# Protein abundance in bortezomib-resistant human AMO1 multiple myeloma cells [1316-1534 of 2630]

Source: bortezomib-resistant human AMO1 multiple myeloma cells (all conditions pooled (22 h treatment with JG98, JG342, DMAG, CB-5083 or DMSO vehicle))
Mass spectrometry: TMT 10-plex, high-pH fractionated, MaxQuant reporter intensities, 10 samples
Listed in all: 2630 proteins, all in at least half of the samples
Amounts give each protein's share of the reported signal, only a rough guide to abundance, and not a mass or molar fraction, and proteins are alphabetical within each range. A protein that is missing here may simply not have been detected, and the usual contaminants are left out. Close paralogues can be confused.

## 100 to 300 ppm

| Symbol | Name |
| --- | --- |
| ACSL1 | Long-chain-fatty-acid--CoA ligase 1 |
| ACSL3 | Fatty acid CoA ligase Acsl3 |
| AK3 | GTP:AMP phosphotransferase AK3, mitochondrial |
| ANXA11 | Annexin A11 |
| AP1B1/AP2B1 | AP-1 complex subunit beta-1 |
| APPL1 | DCC-interacting protein 13-alpha |
| ARHGAP30 | Rho GTPase-activating protein 30 |
| ATAD3B | ATPase family AAA domain-containing protein 3B |
| BCKDHA | 2-oxoisovalerate dehydrogenase subunit alpha, mitochondrial |
| BRD4 | Bromodomain-containing protein 4 |
| CARHSP1 | Calcium-regulated heat-stable protein 1 |
| CASP8 | Caspase-8 |
| CDCA5 | Sororin |
| CDKN2AIP | CDKN2A-interacting protein |
| CHCHD6 | MICOS complex subunit MIC25 |
| CLPB | Mitochondrial disaggregase |
| CMSS1 | Protein CMSS1 |
| COPS8 | COP9 signalosome complex subunit 8 |
| CPSF3 | Cleavage and polyadenylation specificity factor subunit 3 |
| DDB1 | DNA damage-binding protein 1 |
| DHFR | Dihydrofolate reductase |
| DIS3L2 | DIS3-like exonuclease 2 |
| DLG1 | Disks large homolog 1 |
| DNAJA2 | DnaJ homolog subfamily A member 2 |
| DNAJA3 | DnaJ homolog subfamily A member 3, mitochondrial |
| DNAJC21 | DnaJ homolog subfamily C member 21 |
| EHD1 | EH domain-containing protein 1 |
| ERAP1 | Endoplasmic reticulum aminopeptidase 1 |
| FAM3C | Protein FAM3C |
| FGD3 | FYVE, RhoGEF and PH domain-containing protein 3 |
| FKBP2 | Peptidyl-prolyl cis-trans isomerase FKBP2 |
| G3BP2 | Ras GTPase-activating protein-binding protein 2 |
| GABPA | GA-binding protein alpha chain |
| GALNT2 | Polypeptide N-acetylgalactosaminyltransferase 2 |
| GAR1 | H/ACA ribonucleoprotein complex subunit 1 |
| GGH | Gamma-glutamyl hydrolase |
| HAT1 | Histone acetyltransferase type B catalytic subunit |
| HIRIP3 | HIRA-interacting protein 3 |
| HLA-DQB1 | HLA class II histocompatibility antigen, DQ beta 1 chain |
| HMMR | Hyaluronan mediated motility receptor |
| HSPA2 | Heat shock-related 70 kDa protein 2 |
| IGBP1 | Immunoglobulin-binding protein 1 |
| JPT1 | Jupiter microtubule associated homolog 1 |
| KIFC1 | Kinesin-like protein KIFC1 |
| KMT2B | Histone-lysine N-methyltransferase 2B |
| KRI1 | Protein KRI1 homolog |
| LBR | Delta(14)-sterol reductase LBR |
| LUC7L | Putative RNA-binding protein Luc7-like 1 |
| MCCC2 | Methylcrotonoyl-CoA carboxylase beta chain, mitochondrial |
| METAP2 | Methionine aminopeptidase 2 |
| MRM3 | rRNA methyltransferase 3, mitochondrial |
| MRPL40 | Large ribosomal subunit protein mL40 |
| MRPS7 | Small ribosomal subunit protein uS7m |
| MTAP | S-methyl-5'-thioadenosine phosphorylase |
| MYBBP1A | Myb-binding protein 1A |
| NAT10 | RNA cytidine acetyltransferase |
| NDC1 | Nucleoporin NDC1 |
| NDUFS3 | NADH dehydrogenase [ubiquinone] iron-sulfur protein 3, mitochondrial |
| NDUFS7 | NADH dehydrogenase [ubiquinone] iron-sulfur protein 7, mitochondrial |
| NFYC | Nuclear transcription factor Y subunit gamma |
| NMT1 | Glycylpeptide N-tetradecanoyltransferase 1 |
| NSF | Vesicle-fusing ATPase |
| NUP214 | Nuclear pore complex protein Nup214 |
| OCIAD1 | OCIA domain-containing protein 1 |
| PGLS | 6-phosphogluconolactonase |
| PINX1 | PIN2/TERF1-interacting telomerase inhibitor 1 |
| POLR1E | DNA-directed RNA polymerase I subunit RPA49 |
| POLR2E | DNA-directed RNA polymerases I, II, and III subunit RPABC1 |
| POLR3F | DNA-directed RNA polymerase III subunit RPC6 |
| PPP1CB | Serine/threonine-protein phosphatase PP1-beta catalytic subunit |
| PPT1 | Palmitoyl-protein thioesterase 1 |
| PSMB4 | Proteasome subunit beta type-4 |
| PSMD3 | 26S proteasome non-ATPase regulatory subunit 3 |
| PTGES2 | Prostaglandin E synthase 2 |
| PTPN11 | Tyrosine-protein phosphatase non-receptor type 11 |
| PWP1 | Periodic tryptophan protein 1 homolog |
| RECQL | ATP-dependent DNA helicase Q1 |
| RRP7A/RRP7BP | Ribosomal RNA-processing protein 7 homolog A |
| SCFD1 | Sec1 family domain-containing protein 1 |
| SHC1 | SHC-transforming protein 1 |
| SLX9 | Ribosome biogenesis protein SLX9 homolog |
| SMARCE1 | SWI/SNF-related matrix-associated actin-dependent regulator of chromatin subfamily E member 1 |
| SPOUT1 | 28S rRNA (uridine-N(3))-methyltransferase |
| SRPK2 | SRSF protein kinase 2 |
| STIM1 | Stromal interaction molecule 1 |
| STUB1 | E3 ubiquitin-protein ligase CHIP |
| SUPT4H1 | Transcription elongation factor SPT4 |
| TIMM13 | Mitochondrial import inner membrane translocase subunit Tim13 |
| TIMM50 | Mitochondrial import inner membrane translocase subunit TIM50 |
| TMEM214 | Transmembrane protein 214 |
| TOMM6 | Mitochondrial import receptor subunit TOM6 homolog |
| TOP2B | DNA topoisomerase 2-beta |
| TRA2A | Transformer-2 protein homolog alpha |
| UFM1 | Ubiquitin-fold modifier 1 |
| UGP2 | UTP--glucose-1-phosphate uridylyltransferase |
| UQCRQ | Cytochrome b-c1 complex subunit 8 |
| USP7 | Ubiquitin carboxyl-terminal hydrolase 7 |
| VWA8 | von Willebrand factor A domain-containing protein 8 |
| ZC3H14 | Zinc finger CCCH domain-containing protein 14 |
| ZMIZ1/ZMIZ2 | Zinc finger MIZ domain-containing protein 1 |
| ZNF281 | Zinc finger protein 281 |

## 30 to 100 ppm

| Gene name | Name |
| --- | --- |
| AHCTF1 | Protein ELYS |
| APEH | Acylamino-acid-releasing enzyme |
| ARHGAP45 | Rho GTPase-activating protein 45 |
| BAX | Apoptosis regulator BAX |
| BMS1 | Ribosome biogenesis protein BMS1 homolog |
| BOLA2 | BolA-like protein 2 |
| BRD2 | Bromodomain-containing protein 2 |
| CAPN1 | Calpain-1 catalytic subunit |
| CCDC25 | Coiled-coil domain-containing protein 25 |
| CD2AP | CD2-associated protein |
| CD38 | ADP-ribosyl cyclase/cyclic ADP-ribose hydrolase 1 |
| CELF1 | CUGBP Elav-like family member 1 |
| CLUH | Clustered mitochondria protein homolog |
| COMT | Catechol O-methyltransferase |
| CRACD | Capping protein-inhibiting regulator of actin dynamics |
| CSK | Tyrosine-protein kinase CSK |
| CSTF3 | Cleavage stimulation factor subunit 3 |
| DBN1 | Drebrin |
| DDX42 | ATP-dependent RNA helicase DDX42 |
| DENR | Density-regulated protein |
| DMAP1 | DNA methyltransferase 1-associated protein 1 |
| EEF1E1 | Eukaryotic translation elongation factor 1 epsilon-1 |
| EFL1 | Elongation factor-like GTPase 1 |
| EIF3L | Eukaryotic translation initiation factor 3 subunit L |
| EMC3 | ER membrane protein complex subunit 3 |
| ERC1 | ELKS/Rab6-interacting/CAST family member 1 |
| FDXR | NADPH:adrenodoxin oxidoreductase, mitochondrial |
| FNBP4 | Formin-binding protein 4 |
| GAMT | Guanidinoacetate N-methyltransferase |
| GEMIN5 | Gem-associated protein 5 |
| GGA1 | ADP-ribosylation factor-binding protein GGA1 |
| GLRX5 | Glutaredoxin-related protein 5, mitochondrial |
| GOLGA3 | Golgin subfamily A member 3 |
| GPX1 | Glutathione peroxidase 1 |
| HAGH | Hydroxyacylglutathione hydrolase, mitochondrial |
| HIBCH | 3-hydroxyisobutyryl-CoA hydrolase, mitochondrial |
| HSD17B8 | (3R)-3-hydroxyacyl-CoA dehydrogenase |
| HTATIP2 | Protein HTATIP2 |
| IDH3G | Isocitrate dehydrogenase [NAD] subunit gamma, mitochondrial |
| IGF2BP3 | Insulin-like growth factor 2 mRNA-binding protein 3 |
| IGSF8 | Immunoglobulin superfamily member 8 |
| ITGA4 | Integrin alpha-4 |
| ITGB1 | Integrin beta-1 |
| KIF15 | Kinesin-like protein KIF15 |
| KIF4A | Chromosome-associated kinesin KIF4A |
| LARP4B | La-related protein 4B |
| LSM14B | Protein LSM14 homolog B |
| LTV1 | Protein LTV1 homolog |
| MAP2K1 | Dual specificity mitogen-activated protein kinase kinase 1 |
| MAX | Protein max |
| MCMBP | Mini-chromosome maintenance complex-binding protein |
| MED9 | Mediator of RNA polymerase II transcription subunit 9 |
| MRPL12 | Large ribosomal subunit protein bL12m |
| MRPL17 | Large ribosomal subunit protein bL17m |
| MRPL20 | Large ribosomal subunit protein bL20m |
| MRPS21 | Small ribosomal subunit protein bS21m |
| MTHFS | 5-formyltetrahydrofolate cyclo-ligase |
| MTREX | Exosome RNA helicase MTR4 |
| MYO6 | Unconventional myosin-VI |
| NAMPT | Nicotinamide phosphoribosyltransferase |
| NCOA2 | Nuclear receptor coactivator 2 |
| NDUFB3 | NADH dehydrogenase [ubiquinone] 1 beta subcomplex subunit 3 |
| NFATC2 | Nuclear factor of activated T-cells, cytoplasmic 2 |
| NFXL1 | NF-X1-type zinc finger protein NFXL1 |
| NIPSNAP1 | Protein NipSnap homolog 1 |
| NOMO2/NOMO1/NOMO3 | BOS complex subunit NOMO2 |
| NPLOC4 | Nuclear protein localization protein 4 homolog |
| NSA2 | Ribosome biogenesis protein NSA2 homolog |
| NUFIP1 | FMR1-interacting protein NUFIP1 |
| NUFIP2 | FMR1-interacting protein NUFIP2 |
| NUP210 | Nuclear pore membrane glycoprotein 210 |
| NUP35 | Nucleoporin NUP35 |
| PACSIN1 | Protein kinase C and casein kinase substrate in neurons protein 1 |
| PAPSS1 | Bifunctional 3'-phosphoadenosine 5'-phosphosulfate synthase 1 |
| PCM1 | Pericentriolar material 1 protein |
| POGZ | Pogo transposable element with ZNF domain |
| POLR1D | Protein POLR1D, isoform 2 |
| PPP1R12A | Protein phosphatase 1 regulatory subunit 12A |
| PPP2R2A/PPP2R2B/PPP2R2D | Serine/threonine-protein phosphatase 2A 55 kDa regulatory subunit B alpha isoform |
| PRC1 | Protein regulator of cytokinesis 1 |
| PRRC1 | Protein PRRC1 |
| PSMB8 | Proteasome subunit beta type-8 |
| PUM2 | Pumilio homolog 2 |
| PYCR3 | Pyrroline-5-carboxylate reductase 3 |
| RBM10 | RNA-binding protein 10 |
| RBM17 | Splicing factor 45 |
| RBM3 | RNA-binding protein 3 |
| RBM8A | RNA-binding protein 8A |
| RCOR3 | REST corepressor 3 |
| RNMT | mRNA cap guanine-N(7) methyltransferase |
| RPRD2 | Regulation of nuclear pre-mRNA domain-containing protein 2 |
| SAP18 | Histone deacetylase complex subunit SAP18 |
| SCAF4 | SR-related and CTD-associated factor 4 |
| SEC24C | Protein transport protein Sec24C |
| SEM1 | 26S proteasome complex subunit SEM1 |
| SF3B3 | Splicing factor 3B subunit 3 |
| SF3B6 | Splicing factor 3B subunit 6 |
| SMC5 | Structural maintenance of chromosomes protein 5 |
| SNRPC | U1 small nuclear ribonucleoprotein C |
| SNX3 | Sorting nexin-3 |
| SQOR | Sulfide:quinone oxidoreductase, mitochondrial |
| SRFBP1 | Serum response factor-binding protein 1 |
| SSNA1 | Microtubule nucleation factor SSNA1 |
| STX7 | Syntaxin-7 |
| SUMO2 | Small ubiquitin-related modifier 2 |
| SWAP70 | Switch-associated protein 70 |
| TOLLIP | Toll-interacting protein |
| TSPYL5 | Testis-specific Y-encoded-like protein 5 |
| UBE2J1 | Ubiquitin-conjugating enzyme E2 J1 |
| UBE2N | Ubiquitin-conjugating enzyme E2 N |
| UBR5 | E3 ubiquitin-protein ligase UBR5 |
| UFD1 | Ubiquitin recognition factor in ER-associated degradation protein 1 |
| UQCC2 | Ubiquinol-cytochrome c reductase complex assembly factor 2 |
| VPS72 | Vacuolar protein sorting-associated protein 72 homolog |
| WNK1 | Serine/threonine-protein kinase WNK1 |
| YLPM1 | YLP motif-containing protein 1 |
| ZNF217 | Zinc finger protein 217 |
| ZW10 | Centromere/kinetochore protein zw10 homolog |